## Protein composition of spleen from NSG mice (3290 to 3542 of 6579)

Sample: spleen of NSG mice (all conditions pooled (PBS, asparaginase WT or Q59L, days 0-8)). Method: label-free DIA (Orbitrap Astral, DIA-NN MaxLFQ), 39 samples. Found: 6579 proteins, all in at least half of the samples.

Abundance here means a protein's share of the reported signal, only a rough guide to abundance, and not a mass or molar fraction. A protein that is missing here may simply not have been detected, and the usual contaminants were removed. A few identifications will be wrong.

gene	description	share (ppm)	detected in
Pnpla8	Calcium-independent phospholipase A2-gamma	41	36/39
Sdhc	Succinate dehydrogenase cytochrome b560 subunit, mitochondrial	41	38/39
Polr3e	DNA-directed RNA polymerase III subunit RPC5	41	25/39
Denr	Density-regulated protein	41	38/39
Ptpn23	Tyrosine-protein phosphatase non-receptor type 23	41	39/39
Slc9a1	Sodium/hydrogen exchanger 1	41	39/39
Ubr1	E3 ubiquitin-protein ligase UBR1	41	38/39
Slc12a4	Solute carrier family 12 member 4	41	39/39
Mrpl44	Large ribosomal subunit protein mL44	41	36/39
Ube2q1	Ubiquitin-conjugating enzyme E2 Q1	41	38/39
Tppp3	Tubulin polymerization-promoting protein family member 3	41	38/39
Tor4a	Torsin-4A	41	38/39
Snap29	Synaptosomal-associated protein 29	41	39/39
Ptpra	Receptor-type tyrosine-protein phosphatase alpha	41	39/39
Mccc2	Methylcrotonoyl-CoA carboxylase beta chain, mitochondrial	41	39/39
Pfn2	Profilin-2	41	39/39
Papss2	Bifunctional 3'-phosphoadenosine 5'-phosphosulfate synthase 2	41	37/39
Cog5	Conserved oligomeric Golgi complex subunit 5	41	39/39
Tkfc	Triokinase/FMN cyclase	41	39/39
B4galt1	Beta-1,4-galactosyltransferase 1	41	31/39
Scarb1	Scavenger receptor class B member 1	41	36/39
Scyl2	SCY1-like protein 2	41	38/39
Ctla2a	Protein CTLA-2-alpha	41	36/39
Nat2	Arylamine N-acetyltransferase 2	41	31/39
Stam2	Signal transducing adapter molecule 2	41	39/39
Itch	E3 ubiquitin-protein ligase Itchy	41	39/39
Itga4	Integrin alpha-4	41	39/39
Mthfd2	Bifunctional methylenetetrahydrofolate dehydrogenase/cyclohydrolase, mitochondrial	41	38/39
Rabep2	Rab GTPase-binding effector protein 2	41	39/39
Eml3	Echinoderm microtubule-associated protein-like 3	41	39/39
Paip1	Polyadenylate-binding protein-interacting protein 1	41	38/39
Trappc9	Trafficking protein particle complex subunit 9	41	39/39
Ccs	Copper chaperone for superoxide dismutase	41	38/39
Actr10	Actin-related protein 10	41	37/39
Igsf8	Immunoglobulin superfamily member 8	41	38/39
Uck2	Uridine-cytidine kinase 2	41	36/39
Stxbp5	Syntaxin-binding protein 5	41	39/39
Itga3	Integrin alpha-3	40	37/39
Osbpl1a	Oxysterol-binding protein-related protein 1	40	39/39
Sptlc1	Serine palmitoyltransferase 1	40	39/39
Spast	Spastin	40	39/39
Prps1	Ribose-phosphate pyrophosphokinase 1	40	38/39
Dock11	Dedicator of cytokinesis protein 11	40	39/39
Fzd1	Frizzled-1	40	38/39
Skic3	Superkiller complex protein 3	40	39/39
Kcnab2	Voltage-gated potassium channel subunit beta-2	40	39/39
Ube4a	Ubiquitin conjugation factor E4 A	40	39/39
Reep6	Receptor expression-enhancing protein 6	40	32/39
Lamtor5	Ragulator complex protein LAMTOR5	40	33/39
Fyco1	FYVE and coiled-coil domain-containing protein 1	40	39/39
Pdk1	[Pyruvate dehydrogenase (acetyl-transferring)] kinase isozyme 1, mitochondrial	40	38/39
Riok3	Serine/threonine-protein kinase RIO3	40	35/39
Slc25a20	Mitochondrial carnitine/acylcarnitine carrier protein	40	36/39
Snrpc	U1 small nuclear ribonucleoprotein C	40	39/39
Isca1	Iron-sulfur cluster assembly 1 homolog, mitochondrial	40	36/39
Cdc42ep4	Cdc42 effector protein 4	40	39/39
Ctps2	CTP synthase 2	40	39/39
Rin3	Ras and Rab interactor 3	40	39/39
Ptgis	Prostacyclin synthase	40	36/39
Bsdc1	BSD domain-containing protein 1	40	38/39
Limch1	LIM and calponin homology domains-containing protein 1	40	39/39
Mme	Neprilysin	40	39/39
Filip1l	Filamin A-interacting protein 1-like	40	39/39
Pus10	tRNA pseudouridine synthase Pus10	40	39/39
Psmd10	26S proteasome non-ATPase regulatory subunit 10	40	39/39
Las1l	Ribosomal biogenesis protein LAS1L	40	39/39
Shank1	SH3 and multiple ankyrin repeat domains protein 1	40	26/39
Ilkap	Integrin-linked kinase-associated serine/threonine phosphatase 2C	40	39/39
Emg1	Ribosomal RNA small subunit methyltransferase NEP1	40	38/39
Cdk5	Cyclin-dependent kinase 5	40	39/39
Zfyve19	Abscission/NoCut checkpoint regulator	40	35/39
Rnf20	E3 ubiquitin-protein ligase BRE1A	40	39/39
Ash2l	Set1/Ash2 histone methyltransferase complex subunit ASH2	40	39/39
Nelfb	Negative elongation factor B	40	39/39
Naalad2	N-acetylated-alpha-linked acidic dipeptidase 2	40	39/39
Tmtc3	Protein O-mannosyl-transferase TMTC3	40	39/39
Chmp2b	Charged multivesicular body protein 2b	40	39/39
Nusap1	Nucleolar and spindle-associated protein 1	40	33/39
Sf1	Splicing factor 1	40	39/39
Dpp9	Dipeptidyl peptidase 9	40	39/39
Ano10	Anoctamin-10	40	39/39
Cant1	Soluble calcium-activated nucleotidase 1	40	35/39
Rnaseh2b	Ribonuclease H2 subunit B	40	39/39
Dst	Dystonin	40	39/39
Yif1b	Protein YIF1B	40	35/39
Gtf3c1	General transcription factor 3C polypeptide 1	40	39/39
Bicd2	Protein bicaudal D homolog 2	40	39/39
Gins1	DNA replication complex GINS protein PSF1	40	37/39
Tapt1	Transmembrane anterior posterior transformation protein 1	40	39/39
Ppfia1	Ppfia1 protein	40	39/39
Ptpn2	Tyrosine-protein phosphatase non-receptor type 2	40	39/39
Gnpnat1	Glucosamine 6-phosphate N-acetyltransferase	40	39/39
Nploc4	Nuclear protein localization protein 4 homolog	40	39/39
Iws1	Protein IWS1 homolog	40	39/39
Cep76	Centrosomal protein of 76 kDa	40	38/39
Rars2	Probable arginine--tRNA ligase, mitochondrial	39	39/39
Apobr	Apolipoprotein B receptor	39	39/39
Ankle2	Ankyrin repeat and LEM domain-containing protein 2	39	39/39
Lonp2	Lon protease homolog 2, peroxisomal	39	33/39
Galnt1	Polypeptide N-acetylgalactosaminyltransferase 1	39	39/39
Fundc2	FUN14 domain-containing protein 2	39	39/39
Bcl10	B-cell lymphoma/leukemia 10	39	36/39
Macrod1	ADP-ribose glycohydrolase MACROD1	39	35/39
Iqsec1	IQ motif and SEC7 domain-containing protein 1	39	39/39
Pclo	Protein piccolo	39	30/39
Tmcc2	Transmembrane and coiled-coil domains protein 2	39	35/39
Zfp947	Predicted gene, EG210853	39	34/39
Rtf2	Replication termination factor 2	39	39/39
Naa35	N-alpha-acetyltransferase 35, NatC auxiliary subunit	39	39/39
Arhgap30	Rho GTPase-activating protein 30	39	39/39
C7	Complement component C7	39	37/39
Ncoa5	Nuclear receptor coactivator 5	39	39/39
Frg1	Protein FRG1	39	39/39
Rhot1	Mitochondrial Rho GTPase 1	39	37/39
Gadd45gip1	Large ribosomal subunit protein mL64	39	38/39
Il18	Interleukin-18	39	39/39
Arhgap27	Rho GTPase-activating protein 27	39	39/39
Trrap	Transformation/transcription domain-associated protein	39	39/39
Plekha6	Pleckstrin homology domain-containing family A member 6	39	39/39
Mrpl37	Large ribosomal subunit protein mL37	39	38/39
Dennd4c	DENN domain-containing protein 4C	39	39/39
Mfsd10	Major facilitator superfamily domain-containing protein 10	39	39/39
Mrpl19	Large ribosomal subunit protein bL19m	39	39/39
Oplah	5-oxoprolinase	39	39/39
Pkn2	Serine/threonine-protein kinase N2	39	39/39
Slc25a13	Electrogenic aspartate/glutamate antiporter SLC25A13, mitochondrial	39	39/39
Ogfr	Opioid growth factor receptor	39	39/39
Gatad2a	Transcriptional repressor p66 alpha	39	39/39
Arfgap2	ADP-ribosylation factor GTPase-activating protein 2	39	39/39
Kpna6	Importin subunit alpha-7	39	39/39
Padi2	Protein-arginine deiminase type-2	39	38/39
Idua	Alpha-L-iduronidase	39	37/39
Rbm5	RNA-binding protein 5	39	36/39
Mycbp2	E3 ubiquitin-protein ligase MYCBP2	39	39/39
Nup43	Nucleoporin Nup43	39	34/39
Mrpl13	Large ribosomal subunit protein uL13m	39	39/39
Tppp	Tubulin polymerization-promoting protein	39	38/39
Abcd1	ATP-binding cassette sub-family D member 1	39	39/39
Irgq	Immunity-related GTPase family Q protein	39	37/39
Tor3a	Torsin-3A	39	39/39
Heatr1	HEAT repeat-containing protein 1	39	38/39
Dok1	Docking protein 1	39	39/39
Aspn	Asporin	39	38/39
Dnajb6	DnaJ homolog subfamily B member 6	39	39/39
Nup153	Nuclear pore complex protein Nup153	39	39/39
Ube2e2	Ubiquitin-conjugating enzyme E2 E2	39	39/39
Trmt5	tRNA (guanine(37)-N(1))-methyltransferase	39	39/39
Trim30a	Tripartite motif-containing protein 30A	39	39/39
Ebp	3-beta-hydroxysteroid-Delta(8),Delta(7)-isomerase	39	38/39
Ubr2	E3 ubiquitin-protein ligase UBR2	39	39/39
Oas3	2'-5'-oligoadenylate synthase 3	39	39/39
Hk2	Hexokinase-2	39	39/39
Dhx36	ATP-dependent DNA/RNA helicase DHX36	38	39/39
Pitpnc1	Cytoplasmic phosphatidylinositol transfer protein 1	38	39/39
Irak4	Interleukin-1 receptor-associated kinase 4	38	39/39
D2hgdh	D-2-hydroxyglutarate dehydrogenase, mitochondrial	38	39/39
Nf1	Neurofibromin	38	39/39
Fgd3	FYVE, RhoGEF and PH domain-containing protein 3	38	39/39
Plcb4	1-phosphatidylinositol 4,5-bisphosphate phosphodiesterase	38	39/39
Phkb	Phosphorylase b kinase regulatory subunit beta	38	38/39
Mrpl4	Large ribosomal subunit protein uL4m	38	38/39
Arhgef17	Rho guanine nucleotide exchange factor 17	38	39/39
Ppp4r1	Serine/threonine-protein phosphatase 4 regulatory subunit 1	38	37/39
Tlr3	Toll-like receptor 3	38	37/39
Fip1l1	Pre-mRNA 3'-end-processing factor FIP1	38	38/39
Thtpa	Thiamine-triphosphatase	38	35/39
Irf3	Interferon regulatory factor 3	38	38/39
Hpcal1	Hippocalcin-like protein 1	38	39/39
Stx4	Syntaxin-4	38	39/39
Mrps27	Small ribosomal subunit protein mS27	38	39/39
Tpk1	Thiamine pyrophosphokinase 1	38	38/39
Sncg	Gamma-synuclein	38	39/39
Rptor	Regulatory-associated protein of mTOR	38	38/39
Wapl	Wings apart-like protein homolog	38	39/39
Srgap2	SLIT-ROBO Rho GTPase-activating protein 2	38	38/39
Pigk	GPI-anchor transamidase	38	36/39
Tmed4	Transmembrane emp24 domain-containing protein 4	38	39/39
Toe1	Target of EGR1 protein 1	38	39/39
Pdcd5	Programmed cell death protein 5	38	39/39
Tra2b	Transformer-2 protein homolog beta	38	38/39
Paqr9	Membrane progesterone receptor epsilon	38	37/39
Ehmt1	Histone-lysine N-methyltransferase EHMT1	38	27/39
Atl2	Atlastin-2	38	37/39
Mrpl10	Large ribosomal subunit protein uL10m	38	38/39
Xkr4	XK-related protein 4	38	31/39
Smpd4	Sphingomyelin phosphodiesterase 4	38	38/39
Tubgcp3	Gamma-tubulin complex component 3	38	39/39
Samd9l	Sterile alpha motif domain-containing protein 9-like	38	39/39
Ifi207	Interferon activated gene 207	38	39/39
Nadk	NAD kinase	38	39/39
Dnaja4	DnaJ homolog subfamily A member 4	38	39/39
Syne2	Nesprin-2	38	39/39
Tyw1	S-adenosyl-L-methionine-dependent tRNA 4-demethylwyosine synthase TYW1	38	37/39
Commd4	COMM domain-containing protein 4	38	39/39
Bdh1	D-beta-hydroxybutyrate dehydrogenase, mitochondrial	38	37/39
Virma	Protein virilizer homolog	38	39/39
Lemd3	Inner nuclear membrane protein Man1	38	39/39
Exosc2	Exosome complex component RRP4	38	39/39
Mad1l1	Mitotic spindle assembly checkpoint protein MAD1	38	39/39
Inppl1	Phosphatidylinositol 3,4,5-trisphosphate 5-phosphatase 2	38	38/39
Plrg1	Pleiotropic regulator 1	38	39/39
Mrps34	Small ribosomal subunit protein mS34	38	37/39
Chkb	Choline/ethanolamine kinase	38	39/39
Robo2	Roundabout homolog 2	38	39/39
Calcrl	Calcitonin gene-related peptide type 1 receptor	38	35/39
Cep170	Centrosomal protein of 170 kDa	38	39/39
Pqbp1	Polyglutamine-binding protein 1	38	31/39
Dhodh	Dihydroorotate dehydrogenase (quinone), mitochondrial	38	39/39
Ptpre	Receptor-type tyrosine-protein phosphatase epsilon	38	39/39
Pofut2	GDP-fucose protein O-fucosyltransferase 2	38	38/39
Nme3	Nucleoside diphosphate kinase 3	38	37/39
Vps33a	Vacuolar protein sorting-associated protein 33A	38	39/39
Nisch	Nischarin	38	37/39
Dock5	Dedicator of cytokinesis protein 5	38	39/39
Exosc8	Exosome complex component RRP43	38	39/39
Bod1l	Biorientation of chromosomes in cell division protein 1-like 1	38	38/39
Them6	Protein THEM6	38	34/39
Trip11	Thyroid hormone receptor interactor 11	37	39/39
Arhgap6	Rho GTPase-activating protein 6	37	39/39
Map3k20	Mitogen-activated protein kinase kinase kinase 20	37	38/39
Septin10	Septin-10	37	37/39
Dcp1a	mRNA-decapping enzyme 1A	37	38/39
Tubgcp2	Gamma-tubulin complex component 2	37	39/39
Cog2	Conserved oligomeric Golgi complex subunit 2	37	39/39
Sema4b	Semaphorin-4B	37	39/39
Trp53i11	Tumor protein p53-inducible protein 11	37	38/39
Narf	Nuclear prelamin A recognition factor	37	22/39
Herc2	E3 ubiquitin-protein ligase HERC2	37	39/39
Cstf2	Cleavage stimulation factor subunit 2	37	38/39
Adrm1	Proteasomal ubiquitin receptor ADRM1	37	38/39
Wdr43	WD repeat-containing protein 43	37	36/39
Osbpl2	Oxysterol-binding protein-related protein 2	37	39/39
Parp14	Protein mono-ADP-ribosyltransferase PARP14	37	39/39
Tbc1d23	TBC1 domain family member 23	37	37/39
Abraxas2	BRISC complex subunit Abraxas 2	37	38/39
Ubfd1	Ubiquitin domain-containing protein UBFD1	37	39/39
Fbxo3	F-box only protein 3	37	38/39
Amy1	Alpha-amylase 1	37	39/39
Zfpm1	Zinc finger protein ZFPM1	37	38/39
Naa20	N-alpha-acetyltransferase 20	37	39/39
Pgs1	CDP-diacylglycerol--glycerol-3-phosphate 3-phosphatidyltransferase, mitochondrial	37	38/39
Tspan15	Tetraspanin-15	37	32/39
Ndufaf6	NADH dehydrogenase (ubiquinone) complex I, assembly factor 6	37	26/39
Smcr8	Guanine nucleotide exchange protein SMCR8	37	39/39
Tcp11l2	T-complex protein 11-like protein 2	37	39/39
Rdh14	Retinol dehydrogenase 14	37	34/39
Shtn1	Shootin-1	37	39/39
Zc3h11a	Zinc finger CCCH domain-containing protein 11A	37	39/39
Zdhhc13	Palmitoyltransferase ZDHHC13	37	39/39
Cdkn1b	Cyclin-dependent kinase inhibitor 1B	37	39/39
Trip13	Pachytene checkpoint protein 2 homolog	37	39/39
Trim47	E3 ubiquitin-protein ligase TRIM47	37	39/39
Lipe	Hormone-sensitive lipase	37	37/39